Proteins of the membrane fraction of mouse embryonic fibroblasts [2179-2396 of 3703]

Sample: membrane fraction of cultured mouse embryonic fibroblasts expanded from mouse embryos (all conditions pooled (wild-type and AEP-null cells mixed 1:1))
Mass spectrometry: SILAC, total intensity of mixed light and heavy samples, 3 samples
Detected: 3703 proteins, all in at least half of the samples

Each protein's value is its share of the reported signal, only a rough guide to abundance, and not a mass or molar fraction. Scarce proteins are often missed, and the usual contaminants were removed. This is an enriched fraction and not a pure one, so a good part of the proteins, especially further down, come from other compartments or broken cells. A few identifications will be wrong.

Symbol	Protein	Share (ppm)	Known location
Dcun1d1	DCN1-like protein 1	15	nucleus and cytoplasm
Hspa14	Heat shock 70 kDa protein 14	15	cytoplasm and cytosol
Ndufa3	NADH dehydrogenase [ubiquinone] 1 alpha subcomplex subunit 3	15	mitochondrion
Pym1	Partner of Y14 and mago	15	cytoplasm and nucleus
Pde12	2',5'-phosphodiesterase 12	15	mitochondrion
Bnip1	Vesicle transport protein SEC20	15	endoplasmic reticulum and mitochondrion
Anapc4	Anaphase-promoting complex subunit 4	15	nucleus
Vma21	Vacuolar ATPase assembly integral membrane protein Vma21	15	endoplasmic reticulum and cytoplasmic vesicle
Gipc1	PDZ domain-containing protein GIPC1	15	cytoplasm and membrane
Ntmt1	N-terminal Xaa-Pro-Lys N-methyltransferase 1	15	nucleus
Cox7a2	Cytochrome c oxidase subunit 7A2, mitochondrial	15	mitochondrion
Mrpl58	Large ribosomal subunit protein mL62	15	mitochondrion
Ccdc25	Coiled-coil domain-containing protein 25	15	cell membrane and endomembrane system
Gmppa	Mannose-1-phosphate guanylyltransferase regulatory subunit alpha	15	cytoplasm
Dbt	Lipoamide acyltransferase component of branched-chain alpha-keto acid dehydrogenase complex, mitochondrial	15	mitochondrion
Cisd2	CDGSH iron-sulfur domain-containing protein 2	14	endoplasmic reticulum and mitochondrion
Spcs1	Signal peptidase complex subunit 1	14	endoplasmic reticulum
Mrps17	Small ribosomal subunit protein uS17m	14	mitochondrion
Magoh/Magohb	Protein mago nashi homolog	14	nucleus and cytoplasm
Arhgef40	Rho guanine nucleotide exchange factor 40	14	cytoplasm
Ndufs4	NADH dehydrogenase [ubiquinone] iron-sulfur protein 4, mitochondrial	14	mitochondrion
Cr1l	Complement component receptor 1-like protein	14	membrane
Jagn1	Protein jagunal homolog 1	14	endoplasmic reticulum
Sh3glb2	Endophilin-B2	14	cytoplasm
Clybl	Citramalyl-CoA lyase, mitochondrial	14	mitochondrion
Akt2	RAC-beta serine/threonine-protein kinase	14	cytoplasm and nucleus
Gemin5	Gem-associated protein 5	14	nucleus and nucleoplasm
Jph2	Junctophilin-2	14	cell membrane and sarcoplasmic reticulum membrane
Erc1	ELKS/Rab6-interacting/CAST family member 1	14	cytoplasm and cytoskeleton
Wdr11	WD repeat-containing protein 11	14	cytoplasm and cytoskeleton
Bri3bp	BRI3-binding protein	14	mitochondrion
Rab8b	Ras-related protein Rab-8B	14	cell membrane and cytoplasmic vesicle
Gcdh	Glutaryl-CoA dehydrogenase, mitochondrial	14	mitochondrion
Gcat	2-amino-3-ketobutyrate coenzyme A ligase, mitochondrial	14	mitochondrion and nucleus
Map6	Microtubule-associated protein 6	14	cytoplasm and cytoskeleton
Ltn1	E3 ubiquitin-protein ligase listerin	14	cytoplasm and cytosol
Tmem126a	Transmembrane protein 126A	14	mitochondrion
Npepl1	Probable aminopeptidase NPEPL1	14	
Cog2	Conserved oligomeric Golgi complex subunit 2	14	Golgi
Ppp6c	Serine/threonine-protein phosphatase 6 catalytic subunit	14	mitochondrion and cytoplasm
Sh3bgrl3	SH3 domain-binding glutamic acid-rich-like protein 3	14	cytoplasm and cytosol
Ifi30	Gamma-interferon-inducible lysosomal thiol reductase	14	secreted and lysosome
Atp11a	Phospholipid-transporting ATPase IH	14	cell membrane and early endosome
Pnpt1	Polyribonucleotide nucleotidyltransferase 1, mitochondrial	14	cytoplasm and mitochondrion
Mrps16	Small ribosomal subunit protein bS16m	14	mitochondrion
Emc10	ER membrane protein complex subunit 10	14	secreted and endoplasmic reticulum
Itgb3	Integrin beta-3	14	cell membrane and cell projection
Diablo	Diablo IAP-binding mitochondrial protein	14	mitochondrion and cytoplasm
Uggt2	UDP-glucose:glycoprotein glucosyltransferase 1	14	
Timm29	Mitochondrial import inner membrane translocase subunit Tim29	14	mitochondrion
Tbl1x/Tbl1xr1	F-box-like/WD repeat-containing protein TBL1X	14	nucleus
Cep170	Centrosomal protein of 170 kDa	14	cytoplasm and cytoskeleton
Chmp2a	Charged multivesicular body protein 2a	14	late endosome membrane and cytoplasm
Selenom	Selenoprotein M	14	cytoplasm and perinuclear region
Txndc9	Thioredoxin domain-containing protein 9	14	cytoplasm and nucleus
Micu2	Calcium uptake protein 2, mitochondrial	14	mitochondrion
Exoc3	Exocyst complex component 3	14	cytoplasm and perinuclear region
Kctd17	Potassium channel tetramerisation domain containing 17	14	
Atp5f1e	ATP synthase F(1) complex subunit epsilon, mitochondrial	14	mitochondrion
Sardh	Sarcosine dehydrogenase, mitochondrial	14	mitochondrion
Suox	Sulfite oxidase, mitochondrial	14	mitochondrion
Ppp2ca	Serine/threonine-protein phosphatase 2A catalytic subunit alpha isoform	14	cytoplasm and nucleus
Afdn	Afadin	13	cell junction and adherens junction
Map2k2	Dual specificity mitogen-activated protein kinase kinase 2	13	cytoplasm and membrane
Abcb1b	ATP-dependent translocase ABCB1	13	cell membrane and apical cell membrane
Klhdc4	Kelch domain-containing protein 4	13	
Poglut2	Protein O-glucosyltransferase 2	13	endoplasmic reticulum
Chmp2b	Charged multivesicular body protein 2b	13	cytoplasm and cytosol
Nono	Non-POU domain-containing octamer-binding protein	13	nucleus and nucleolus
Agfg1	Arf-GAP domain and FG repeat-containing protein 1	13	nucleus and cytoplasmic vesicle
Txndc17	Thioredoxin domain-containing protein 17	13	cytoplasm
Serhl	Serine hydrolase-like protein	13	cytoplasm and perinuclear region
Mroh1	Maestro heat-like repeat-containing protein family member 1	13	lysosome
Ecm1	Extracellular matrix protein 1	13	secreted and extracellular space
Cltb	Clathrin light chain B	13	cytoplasmic vesicle membrane and membrane
Wnk1	Serine/threonine-protein kinase WNK1	13	cytoplasm and nucleus
Chmp5	Charged multivesicular body protein 5	13	cytoplasm and cytosol
Dock5	Dedicator of cytokinesis protein 5	13	cytoplasm and cell membrane
Fundc2	FUN14 domain-containing protein 2	13	mitochondrion and nucleus
Cnpy2	Protein canopy homolog 2	13	endoplasmic reticulum
Phldb1	Pleckstrin homology-like domain family B member 1	13	
Myo1e	Unconventional myosin-Ie	13	cytoplasm and cell junction
Sf3a1	Splicing factor 3A subunit 1	13	nucleus
Xpo7	Exportin-7	13	cytoplasm and nucleus
Sumf1	Formylglycine-generating enzyme	13	endoplasmic reticulum
Diaph1	Protein diaphanous homolog 1	13	cell membrane and cell projection
Strip1	Striatin-interacting protein 1	13	cytoplasm
Ube4a	Ubiquitin conjugation factor E4 A	13	cytoplasm
Ebp	3-beta-hydroxysteroid-Delta(8),Delta(7)-isomerase	13	endoplasmic reticulum and nucleus
Vps13a	Intermembrane lipid transfer protein VPS13A	13	mitochondrion and endoplasmic reticulum
Ap1s1	AP-1 complex subunit sigma-1A	13	Golgi and cytoplasmic vesicle membrane
Apbb1ip	Amyloid beta A4 precursor protein-binding family B member 1-interacting protein	13	cell membrane and cell projection
Tmx4	Thioredoxin-related transmembrane protein 4	13	nucleus and endoplasmic reticulum
Dctn6	Dynactin subunit 6	13	cytoplasm and cytoskeleton
Ppp1r7	Protein phosphatase 1 regulatory subunit 7	13	nucleus
Pex3	Peroxisomal biogenesis factor 3	13	peroxisome
Fads2	Acyl-CoA 6-desaturase	13	endoplasmic reticulum
Sarnp	SAP domain-containing ribonucleoprotein	13	nucleus
Usp19	Ubiquitin carboxyl-terminal hydrolase 19	13	endoplasmic reticulum
Kpna1	Importin subunit alpha-5	13	cytoplasm and nucleus
Kctd12	BTB/POZ domain-containing protein KCTD12	13	presynaptic cell membrane and postsynaptic cell membrane
Fads1	Acyl-CoA (8-3)-desaturase	13	endoplasmic reticulum and mitochondrion
Pml	Protein PML	13	nucleus and nucleoplasm
Pex5	Peroxisomal targeting signal 1 receptor	13	cytoplasm and cytosol
Emc4	ER membrane protein complex subunit 4	13	endoplasmic reticulum
Ephx2	Bifunctional epoxide hydrolase 2	13	cytoplasm and peroxisome
Cul2	Cullin-2	13	nucleus
Cox20	Cytochrome c oxidase assembly protein COX20, mitochondrial	13	mitochondrion
Tor1a	Torsin-1A	13	endoplasmic reticulum and nucleus
Twf2	Twinfilin-2	13	cytoplasm and cytoskeleton
Fth1	Ferritin heavy chain	13	cytoplasm and cytoplasmic vesicle
Tmlhe	Trimethyllysine dioxygenase, mitochondrial	12	mitochondrion
Cog3	Conserved oligomeric Golgi complex subunit 3	12	Golgi
Pmm2	Phosphomannomutase 2	12	cytoplasm
Cd151	CD151 antigen	12	cell membrane
Endod1	Endonuclease domain-containing 1 protein	12	secreted
Chd1	Chromodomain-helicase-DNA-binding protein 1	12	nucleus and cytoplasm
Vma22	Vacuolar ATPase assembly protein VMA22	12	endosome and lysosome
Nfs1	Cysteine desulfurase	12	mitochondrion
Tial1/Tia1	Nucleolysin TIAR	12	nucleus and cytoplasm
Atxn2	Ataxin-2	12	cytoplasm
Acsl1	Long-chain-fatty-acid--CoA ligase 1	12	mitochondrion and peroxisome
Ddt	D-dopachrome decarboxylase	12	cytoplasm
Bcap29	B-cell receptor-associated protein 29	12	endoplasmic reticulum
Q8C3W1	Uncharacterized protein C1orf198 homolog	12	cytoplasm
Gga2	ADP-ribosylation factor-binding protein GGA2	12	Golgi and endosome membrane
Rab3b	Ras-related protein Rab-3B	12	cell membrane and Golgi
Gpc1	Glypican-1	12	cell membrane and endosome
Ubl4a	Ubiquitin-like protein 4A	12	cytoplasm and cytosol
Mrto4	mRNA turnover protein 4 homolog	12	nucleus and nucleolus
Ppp5c	Serine/threonine-protein phosphatase 5	12	nucleus and cytoplasm
Erbin	Erbin	12	cell junction and hemidesmosome
Agk	Acylglycerol kinase, mitochondrial	12	mitochondrion
Phlda3	Pleckstrin homology-like domain family A member 3	12	cytoplasm and membrane
Ado	2-aminoethanethiol dioxygenase	12	
Tmem11	Transmembrane protein 11, mitochondrial	12	mitochondrion
Ube2g2	Ubiquitin-conjugating enzyme E2 G2	12	endoplasmic reticulum and lipid droplet
Ogfr	Opioid growth factor receptor	12	cytoplasm and nucleus
Xrcc5	X-ray repair cross-complementing protein 5	12	nucleus and nucleolus
Exoc2	Exocyst complex component 2	12	midbody and midbody ring
Nab2	NGFI-A-binding protein 2	12	nucleus
Cog7	Conserved oligomeric Golgi complex subunit 7	12	Golgi
Use1	Vesicle transport protein USE1	12	endoplasmic reticulum
Usp4	Ubiquitin carboxyl-terminal hydrolase 4	12	cytoplasm and nucleus
Rbm12	RNA-binding protein 12	12	nucleus
Camlg	Guided entry of tail-anchored proteins factor CAMLG	12	endoplasmic reticulum
Stk39	STE20/SPS1-related proline-alanine-rich protein kinase	12	cytoplasm and nucleus
Sdcbp	Syntenin-1	12	cell junction and focal adhesion
Atp6v1d	V-type proton ATPase subunit D	12	membrane and cytoplasmic vesicle
Rab24	Ras-related protein Rab-24	12	cytoplasm and cytosol
Tmem63a	Mechanosensitive cation channel TMEM63A	12	lysosome and early endosome membrane
Dus3l	tRNA-dihydrouridine(47) synthase [NAD(P)(+)]-like	12	
Ggcx	Vitamin K-dependent gamma-carboxylase	12	endoplasmic reticulum
Slc38a10	Solute carrier family 38 member 10	12	membrane
Itpa	Inosine triphosphate pyrophosphatase	12	cytoplasm
Efhd2	EF-hand domain-containing protein D2	12	membrane raft
Tmem259	Membralin	12	endoplasmic reticulum
Pfdn5	Prefoldin subunit 5	12	nucleus
Elovl1	Very long chain fatty acid elongase 1	12	endoplasmic reticulum
Hmgb3	High mobility group protein B3	12	nucleus and chromosome
Chmp1b1	Charged multivesicular body protein 1B1	12	cytoplasm and cytosol
Larp4	La-related protein 4	12	cytoplasm and stress granule
Lgals9	Galectin-9	12	cytoplasm and nucleus
Mrpl53	Large ribosomal subunit protein mL53	12	mitochondrion
Mrps6	Small ribosomal subunit protein bS6m	12	mitochondrion
Edf1	Endothelial differentiation-related factor 1	11	cytoplasm and nucleus
Maged2	Melanoma-associated antigen D1	11	
Vamp4	Vesicle-associated membrane protein 4	11	Golgi
Sts	Steryl-sulfatase	11	microsome membrane and endoplasmic reticulum
Ube2o	(E3-independent) E2 ubiquitin-conjugating enzyme UBE2O	11	cytoplasm and nucleus
Mrpl41	Large ribosomal subunit protein mL41	11	mitochondrion
Kctd5	BTB/POZ domain-containing protein KCTD5	11	cytoplasm and cytosol
Sidt2	SID1 transmembrane family member 2	11	lysosome and cell membrane
Adgre5	Adhesion G protein-coupled receptor E5	11	cell membrane and secreted
Tax1bp3	Tax1-binding protein 3	11	cytoplasm and nucleus
Cd47	Leukocyte surface antigen CD47	11	cell membrane
Dhrs7	Dehydrogenase/reductase SDR family member 7	11	endoplasmic reticulum
Dync2h1	Cytoplasmic dynein 2 heavy chain 1	11	cytoplasm and cytoskeleton
Slc25a46	Mitochondrial outer membrane protein SLC25A46	11	mitochondrion
Gosr1	Golgi SNAP receptor complex member 1	11	Golgi
Ppp1r18	Phostensin	11	cytoplasm and cytoskeleton
Efl1	Elongation factor-like GTPase 1	11	
Alkbh7	Alpha-ketoglutarate-dependent dioxygenase alkB homolog 7, mitochondrial	11	mitochondrion
Scfd2	Sec1 family domain-containing protein 2	11	
Mfn1	Mitofusin-1	11	mitochondrion
Clasp1	CLIP-associating protein 1	11	cytoplasm and cytoskeleton
Vkorc1	Vitamin K epoxide reductase complex subunit 1	11	endoplasmic reticulum
Rabgap1	Rab GTPase-activating protein 1	11	cytoplasm and cytosol
Syvn1	E3 ubiquitin-protein ligase synoviolin	11	endoplasmic reticulum
Polr2h	DNA-directed RNA polymerases I, II, and III subunit RPABC3	11	nucleus and nucleolus
Ppif	Peptidyl-prolyl cis-trans isomerase F, mitochondrial	11	mitochondrion
Rap2a	Ras-related protein Rap-2a	11	midbody and cell projection
Cog8	Conserved oligomeric Golgi complex subunit 8	11	Golgi
Hdhd2	Haloacid dehalogenase-like hydrolase domain-containing protein 2	11	
Tnfrsf10b	Tumor necrosis factor receptor superfamily member 10B	11	membrane
Exog	Nuclease EXOG, mitochondrial	11	mitochondrion
Ufm1	Ubiquitin-fold modifier 1	11	nucleus and cytoplasm
Rars2	Probable arginine--tRNA ligase, mitochondrial	11	mitochondrion
Tulp3	Tubby-related protein 3	11	nucleus and cell membrane
Tamm41	Phosphatidate cytidylyltransferase, mitochondrial	11	mitochondrion
Heatr3	HEAT repeat-containing protein 3	11	
Pbdc1	Protein PBDC1	11	
Ist1	IST1 homolog	11	cytoplasmic vesicle and cytoplasm
Vps45	Vacuolar protein sorting-associated protein 45	11	Golgi and endosome membrane
Ccn1	CCN family member 1	11	secreted
Cdc16	Cell division cycle protein 16 homolog	11	
Dynll2	Dynein light chain 2, cytoplasmic	11	cytoplasm and cytoskeleton
Prnp	Major prion protein	11	cell membrane and Golgi
Mrpl47	Large ribosomal subunit protein uL29m	11	mitochondrion
Pdzd8	PDZ domain-containing protein 8	11	endoplasmic reticulum
Arfgap2	ADP-ribosylation factor GTPase-activating protein 2	11	cytoplasm and Golgi
S100a13	Protein S100-A13	11	cytoplasm and secreted
Selenot	Thioredoxin reductase-like selenoprotein T	11	endoplasmic reticulum
Txn2	Thioredoxin, mitochondrial	11	mitochondrion
Snu13	NHP2-like protein 1	11	nucleus and nucleolus
Rnf8/Rcc1	E3 ubiquitin-protein ligase RNF8	11	nucleus and cytoplasm
Dguok	Deoxyguanosine kinase, mitochondrial	11	mitochondrion and cytoplasm
Dut	Deoxyuridine 5'-triphosphate nucleotidohydrolase	11	nucleus